**Proximity partners of kinase-dead RAF1 K375M-TurboID versus GFP-TurboID in human cells in full medium**

RAF1 K375M carries a substitution of the catalytic lysine that binds ATP, making the kinase inactive. This mutant was fused to the biotin ligase TurboID, expressed under doxycycline at near-endogenous levels in human cultured cells grown in full medium, and labelled nearby proteins during a 15-minute biotin pulse. Streptavidin pull-downs were compared with a GFP-TurboID control.

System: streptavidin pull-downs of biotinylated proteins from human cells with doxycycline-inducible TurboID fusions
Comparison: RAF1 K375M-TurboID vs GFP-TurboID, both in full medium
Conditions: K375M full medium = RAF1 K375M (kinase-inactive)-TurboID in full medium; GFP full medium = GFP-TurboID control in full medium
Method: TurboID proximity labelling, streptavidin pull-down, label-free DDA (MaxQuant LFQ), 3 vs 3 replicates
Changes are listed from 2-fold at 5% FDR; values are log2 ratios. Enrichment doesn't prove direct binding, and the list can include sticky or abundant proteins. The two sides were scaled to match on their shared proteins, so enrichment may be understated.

Of 2516 proteins compared, 93 were enriched.

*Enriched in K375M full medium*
AH receptor-interacting protein (AIP): +5.0, 3/3 agree, q=3e-05; Hsp90 co-chaperone Cdc37 (CDC37): +4.1, 3/3 agree, q=2e-05; Tetratricopeptide repeat protein 9C (TTC9C): +3.9, 3/3 agree, q=0.0002; RAF proto-oncogene serine/threonine-protein kinase (RAF1): +3.7, 3/3 agree, q=2e-05; Tetratricopeptide repeat protein 4 (TTC4): +3.6, 3/3 agree, q=0.0002; Peptidyl-prolyl cis-trans isomerase FKBP4 (FKBP4): +3.2, 3/3 agree, q=2e-05; Prostaglandin E synthase 3 (PTGES3): +3.1, 3/3 agree, q=0.0004; Sperm-associated antigen 1 (SPAG1): +3.0, 3/3 agree, q=0.0002.
RNA polymerase II-associated protein 3 (RPAP3): +2.9, 3/3 agree, q=0.0002; Protein SGT1 homolog (SUGT1): +2.8, 3/3 agree, q=0.0001; PIH1 domain-containing protein 1 (PIH1D1): +2.8, 3/3 agree, q=0.0002; Dynein axonemal assembly factor 10 (DNAAF10): +2.8, 3/3 agree, q=0.0004; Small ribosomal subunit protein mS35 (MRPS35): +2.7, 3/3 agree, q=0.0007; Unconventional prefoldin RPB5 interactor 1 (URI1): +2.7, 3/3 agree, q=0.002; Calcyclin-binding protein (CACYBP): +2.7, 3/3 agree, q=0.0003; Tetratricopeptide repeat protein 1 (TTC1): +2.6, 3/3 agree, q=0.0002.
p53 and DNA damage-regulated protein 1 (PDRG1): +2.5, 3/3 agree, q=0.01; ASNSD1 upstream open reading frame protein (ASDURF): +2.4, 3/3 agree, q=0.0007; Small ribosomal subunit protein mS39 (PTCD3): +2.4, 3/3 agree, q=0.0006; Nuclear migration protein nudC (NUDC): +2.4, 3/3 agree, q=0.0006; Glomulin (GLMN): +2.4, 3/3 agree, q=0.0004; Phosphatidylinositol 3-kinase regulatory subunit gamma (PIK3R3): +2.4, 3/3 agree, q=0.0004; Tetratricopeptide repeat protein 12 (TTC12): +2.3, 3/3 agree, q=0.003; Small ribosomal subunit protein mS25 (MRPS25): +2.3, 3/3 agree, q=0.0007.
Small ribosomal subunit protein mS27 (MRPS27): +2.3, 3/3 agree, q=0.003; Phosphatidylinositol 3-kinase regulatory subunit beta (PIK3R2): +2.2, 3/3 agree, q=0.003; Small ribosomal subunit protein uS10m (MRPS10): +2.2, 3/3 agree, q=0.02; Small ribosomal subunit protein mS40 (MRPS18B): +2.2, 3/3 agree, q=0.005; Small ribosomal subunit protein bS1m (MRPS28): +2.1, 3/3 agree, q=0.001; E3 ubiquitin-protein ligase CHIP (STUB1): +2.0, 3/3 agree, q=0.004; Prefoldin subunit 6 (PFDN6): +2.0, 3/3 agree, q=0.002; Small ribosomal subunit protein mS23 (MRPS23): +2.0, 3/3 agree, q=0.002.
Small ribosomal subunit protein mS31 (MRPS31): +2.0, 3/3 agree, q=0.03; Multivesicular body subunit 12A (MVB12A): +2.0, 2/2 agree, q=0.05; Small ribosomal subunit protein mS34 (MRPS34): +2.0, 3/3 agree, q=0.0007; BAG family molecular chaperone regulator 2 (BAG2): +2.0, 3/3 agree, q=0.007; Hsc70-interacting protein (ST13/ST13P4/ST13P5): +2.0, 3/3 agree, q=0.002; Small ribosomal subunit protein mS22 (MRPS22): +1.9, 3/3 agree, q=0.002; Insulin receptor substrate 4 (IRS4): +1.9, 3/3 agree, q=0.02; Ubiquitin carboxyl-terminal hydrolase 11 (USP11): +1.9, 3/3 agree, q=0.002.
tRNA (cytidine(32)/guanosine(34)-2'-O)-methyltransferase (FTSJ1): +1.8, 3/3 agree, q=0.002; Phosphatidylinositol 3-kinase regulatory subunit alpha (PIK3R1): +1.8, 3/3 agree, q=0.0008; Phosphoribosylformylglycinamidine synthase (PFAS): +1.8, 3/3 agree, q=0.0007; RPA-related protein RADX (RADX): +1.8, 3/3 agree, q=0.001; Heat shock protein HSP 90-alpha (HSP90AA1): +1.8, 3/3 agree, q=0.0004; NudC domain-containing protein 2 (NUDCD2): +1.7, 3/3 agree, q=0.0009; tRNA (34-2'-O)-methyltransferase regulator WDR6 (WDR6): +1.6, 3/3 agree, q=0.002; Small ribosomal subunit protein mS29 (DAP3): +1.6, 3/3 agree, q=0.01.
Armadillo repeat-containing X-linked protein 5 (ARMCX5): +1.6, 3/3 agree, q=0.01; Stress-induced-phosphoprotein 1 (STIP1): +1.6, 3/3 agree, q=0.003; Sorting nexin-5 (SNX5): +1.6, 3/3 agree, q=0.008; Small ribosomal subunit protein bS6m (MRPS6): +1.6, 3/3 agree, q=0.002; DNA-directed RNA polymerase II subunit RPB2 (POLR2B): +1.6, 3/3 agree, q=0.001; DENN domain-containing protein 4C (DENND4C): +1.5, 3/3 agree, q=0.003; Small ribosomal subunit protein mS26 (MRPS26): +1.4, 3/3 agree, q=0.008; Small ribosomal subunit protein uS7m (MRPS7): +1.4, 3/3 agree, q=0.02.
Nuclear pore complex protein Nup155 (NUP155): +1.4, 3/3 agree, q=0.02; Signal transducer and activator of transcription 2 (STAT2): +1.4, 3/3 agree, q=0.002; Ubiquitin-like modifier-activating enzyme 6 (UBA6): +1.4, 3/3 agree, q=0.02; 10 kDa heat shock protein, mitochondrial (HSPE1): +1.4, 3/3 agree, q=0.01; RuvB-like 1 (RUVBL1): +1.4, 3/3 agree, q=0.02; Histone-binding protein RBBP7 (RBBP7): +1.4, 3/3 agree, q=0.002; Aconitate hydratase, mitochondrial (ACO2): +1.3, 2/2 agree, q=0.04; Nischarin (NISCH): +1.3, 3/3 agree, q=0.006.
Protein unc-45 homolog A (UNC45A): +1.3, 3/3 agree, q=0.002; DNA-directed RNA polymerase III subunit RPC1 (POLR3A): +1.3, 3/3 agree, q=0.004; Prefoldin subunit 2 (PFDN2): +1.3, 3/3 agree, q=0.01; Small ribosomal subunit protein uS17m (MRPS17): +1.2, 3/3 agree, q=0.01; 14-3-3 protein beta/alpha (YWHAB): +1.2, 3/3 agree, q=0.003; DNA-directed RNA polymerase III subunit RPC2 (POLR3B): +1.2, 3/3 agree, q=0.005; RuvB-like 2 (RUVBL2): +1.2, 3/3 agree, q=0.002; GPN-loop GTPase 1 (GPN1): +1.2, 3/3 agree, q=0.02.
Inositol hexakisphosphate and diphosphoinositol-pentakisphosphate kinase 2 (PPIP5K2): +1.2, 3/3 agree, q=0.02; Small ribosomal subunit protein uS9m (MRPS9): +1.2, 3/3 agree, q=0.05; Methionine synthase (MTR): +1.1, 3/3 agree, q=0.008; BBSome complex member BBS7 (BBS7): +1.1, 3/3 agree, q=0.02; Small ribosomal subunit protein uS5m (MRPS5): +1.1, 3/3 agree, q=0.02; DmX-like protein 2 (DMXL2): +1.1, 3/3 agree, q=0.04; Vacuolar fusion protein CCZ1 homolog (CCZ1/CCZ1B): +1.1, 3/3 agree, q=0.005; 14-3-3 protein epsilon (YWHAE): +1.1, 3/3 agree, q=0.003.
Serine hydroxymethyltransferase, cytosolic (SHMT1): +1.1, 3/3 agree, q=0.02; Transcription initiation factor TFIID subunit 7 (TAF7): +1.1, 3/3 agree, q=0.04; Heat shock protein HSP 90-beta (HSP90AB1): +1.1, 3/3 agree, q=0.004; Cysteine and histidine-rich domain-containing protein 1 (CHORDC1): +1.1, 3/3 agree, q=0.01; Peroxisomal ATPase PEX1 (PEX1): +1.1, 3/3 agree, q=0.02; Phosphatidylinositol 4-phosphate 3-kinase C2 domain-containing subunit alpha (PIK3C2A): +1.1, 3/3 agree, q=0.008; 14-3-3 protein zeta/delta (YWHAZ): +1.0, 3/3 agree, q=0.005; DnaJ homolog subfamily A member 1 (DNAJA1): +1.0, 3/3 agree, q=0.02.
GATOR2 complex protein WDR59 (WDR59): +1.0, 3/3 agree, q=0.03.

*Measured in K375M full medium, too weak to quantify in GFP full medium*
Rho GTPase-activating protein 23 (ARHGAP23): 3/3 replicates; Small ribosomal subunit protein bS16m (MRPS16): 3/3 replicates; Peptidyl-prolyl cis-trans isomerase D (PPID): 3/3 replicates; Oligoribonuclease, mitochondrial (REXO2): 3/3 replicates.

The strongest enrichments are HSP90 co-chaperones (AIP 31.9x, CDC37 16.8x, TTC4, FKBP4, PTGES3) and components of the R2TP/prefoldin-like chaperone complex (RPAP3, PIH1D1, URI1, PDRG1, SPAG1), suggesting heavy engagement of the inactive kinase with folding machinery. By contrast, 14-3-3 proteins are only weakly enriched and MEK1/2 are not among the top rows.